**Protein NATD1 (Natd1) in Mus musculus**

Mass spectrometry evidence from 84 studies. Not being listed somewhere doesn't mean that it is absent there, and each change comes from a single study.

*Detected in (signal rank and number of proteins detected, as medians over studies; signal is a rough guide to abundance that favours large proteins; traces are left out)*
  mini-oocytes | #1100 of 6000 (1 study)
  full-grown oocytes | #860 of 3200 (2 studies, 430 to 1300)
  late 1-cell embryo | #1500 of 5200 (2 studies, 1400 to 1700)
  Hepa 1-6 cells | #1900 of 7800 (1 study)
  MII oocytes | #1600 of 5200 (3 studies, 1200 to 1900)
  spinal cord stem cell cultures | #2200 of 7700 (1 study)
  metaphase II oocytes | #1000 of 1600 (1 study)
  late 2-cell embryo | #1900 of 5200 (2 studies, 1900 to 2000)
  embryonic cerebral cortex | #2100 of 6200 (2 studies, 1900 to 2300)
  oocytes | #1600 of 3600 (4 studies, 540 to 3600)
  testis | #2700 of 8400 (3 studies, 2000 to 4400)
  1-cell embryo | #1400 of 2500 (1 study)
  splenic red pulp macrophages | #2400 of 6400 (1 study)
  bone marrow-derived macrophages | #2600 of 7100 (2 studies, 1800 to 3400)
  morula | #2100 of 4300 (2 studies, 1500 to 2700)
  oocytes and preimplantation embryos | #1700 of 2600 (1 study)
  C2C12 myotubes | #2400 of 5300 (2 studies, 680 to 4100)
  cortical neurons | #2800 of 6200 (2 studies, 2500 to 3200)
  glomeruli | #3600 of 9700 (1 study)
  pluripotent stem cells | #3200 of 7000 (1 study)
  glomerulus | #3100 of 6300 (3 studies, 1500 to 5500)
  CD4+ T cells | #3100 of 5500 (2 studies, 2300 to 3900)
  embryonic stem cells | #3200 of 5900 (12 studies, middle half 2600 to 3900)
  adipose tissue | #3400 of 6500 (1 study)
  heart | #3000 of 4900 (1 study)
  blastocyst | #2900 of 4400 (3 studies, 2300 to 3700)
  peritoneal macrophages | #3600 of 6800 (1 study)
  MIN6 cells | #4000 of 8300 (1 study)
  spleen | #4100 of 8100 (5 studies, 2300 to 5400)
  ovary | #4100 of 7900 (1 study)
  small cell lung cancer cells | #3500 of 5700 (1 study)
  kidney | #4100 of 7400 (3 studies, 2300 to 5100)
  Th2 cells | #4100 of 7200 (1 study)
  microglia | #4100 of 6700 (4 studies, 3500 to 6400)
  thymus | #4400 of 7900 (2 studies, 4100 to 4700)
  NIH-3T3 cells | #4100 of 6800 (1 study)
  hippocampus | #4100 of 6600 (1 study)
  gastruloids | #3800 of 5500 (1 study)
  lung tumor | #3800 of 5500 (1 study)
  visceral adipose tissue | #4800 of 8700 (1 study)
  posterior presomitic mesoderm | #4500 of 7800 (1 study)
  subcutaneous adipose tissue | #4900 of 8700 (1 study)
  Th17 cells | #4100 of 6000 (1 study)
  somites | #4800 of 7800 (1 study)
  anterior presomitic mesoderm | #4900 of 7800 (1 study)
  fibroblasts | #5000 of 7900 (1 study)
  embryonic fibroblasts | #5100 of 8300 (4 studies, 3600 to 5600)
  cerebral cortex | #4800 of 7000 (1 study)
  podocytes | #5100 of 7400 (1 study)
  brown adipose tissue | #5400 of 7900 (1 study)
  BV-2 cells | #5500 of 8100 (1 study)
  lung | #5800 of 8800 (2 studies, 5300 to 6400)
  spinal cord macrophages | #5700 of 8400 (1 study)

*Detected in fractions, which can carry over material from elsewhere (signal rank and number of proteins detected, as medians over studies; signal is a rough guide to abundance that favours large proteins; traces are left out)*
  stem cells, chromatin | #1300 of 4300 (1 study)

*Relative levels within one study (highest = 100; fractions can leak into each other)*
  late 1-cell embryo 100, MII oocytes 83, late 2-cell embryo 75, 4-cell embryo 66, down to blastocyst 35
  cerebellum 100, hippocampus 48, cerebral cortex 37
  fractions of neural stem cells: cytosol 100, whole 42, nucleus 9

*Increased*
  splenic CD23+ B cells from mice, purified and stimulated in vitro | TLR9 ligand added vs none, in wild-type B cells stimulated with anti-IgM and anti-CD40 | 1.4-fold (n=4)
  splenic CD23+ B cells from mice, purified and stimulated in vitro | TLR9 ligand added vs none, in Rock1 knockout B cells stimulated with anti-IgM and anti-CD40 | 1.7-fold (n=4)
  B cells purified from lymph nodes of adult C57BL/6 mice | anti-CD40 (40 h) vs naive | quantified only in CD40 (n=3)
  mouse EPP2 pancreatic cancer cells with doxycycline-induced Cas9 | 50 nM rapamycin (40 h) vs DMSO in Elp3 knockout cells | 1.7-fold (n=5)
  mouse embryonic stem cell-derived gastruloids | 120 h vs 0 h | 1.5-fold (n=3)
  mouse Hepa1-6 hepatoma cells | 6-AN/Cys@ZIF-8 (24 h) vs untreated | 1.6-fold (n=4)
  liver of mice | high-fat diet vs normal chow diet | 1.5-fold (n=8)
  cultured primary mouse mast cells | IgE and IL-4 vs untreated | 1.5-fold (n=4)
  cultured primary mouse mast cells | IL-4 and IL-33 vs untreated | 1.6-fold (n=4)
  cultured primary mouse mast cells | IgE, IL-4 and IL-33 vs untreated | 1.6-fold (n=4)
  oocytes isolated from mouse ovaries | postnatal day 5 vs day 2 | 1.6-fold (n=6)

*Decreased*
  blastocysts from C57BL/6J female x PWK/PhJ male mice, cultured in vitro from 8-cell embryos vs full-grown oocytes of C57BL/6J female mice | blastocyst vs full-grown oocyte | 5.6-fold (n=2)
  brain of C57BL/6J mice | 4 weeks vs 1 week of age | quantified only in 1 week (n=9)
  C2C12 mouse myotubes | sorafenib vs DMSO | 1.8-fold (n=3)
  primary CD4+ T cells from mice transduced with an empty vector | CD3/CD28 activation for 24 h vs non-stimulated, empty vector | 1.9-fold (n=4)
  primary CD4+ T cells from mice transduced with an empty vector | CD3/CD28 activation for 48 h vs non-stimulated, empty vector | 1.8-fold (n=4)
  CD8+ T cells from wild-type mice | CD3/CD28 stimulation for 48 h vs not stimulated, Foxk1 knockout | 2.3-fold (n=4)
  oocyte-like cells (mini-oocytes) induced in culture from mouse embryonic stem cells vs fully grown oocytes collected from ovaries of mice | 4F mini-oocytes (day 21) vs in vivo fully grown oocytes | 3.5-fold (n=3)
  oocyte-like cells (mini-oocytes) induced in culture from mouse embryonic stem cells vs fully grown oocytes collected from ovaries of mice | 8F mini-oocytes (day 21) vs in vivo fully grown oocytes | 4.2-fold (n=3)
  germinal vesicle oocytes of Padi6 mutant mice | Padi6 homozygous knockout vs Padi6 heterozygous | 1.5-fold (n=3)
  sorted male germ cells from mouse testis | early diplotene vs late pachytene spermatocytes | 1.6-fold (n=3)
  spleen of C57BL/6J mice | 4 weeks vs 1 week of age | 1.6-fold (n=10)

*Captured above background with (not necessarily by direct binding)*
  anti-HA pull-downs from mouse B3 pre-B cells | HA-IKZF1 wild-type pull-down vs control cells pull-down | quantified only in IKZF1 wild type (n=3)
  anti-FLAG pull-downs from Atg7 knockout mouse embryonic fibroblasts | ATG7(1) pull-down vs empty vector pull-down | quantified only in ATG7(1) bait (n=3)

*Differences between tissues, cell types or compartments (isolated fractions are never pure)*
  mouse neural stem cells | nucleus vs whole cell input | 4.9-fold lower (n=4)
  mouse neural stem cells | nucleus vs cytosol | 11-fold lower (n=4)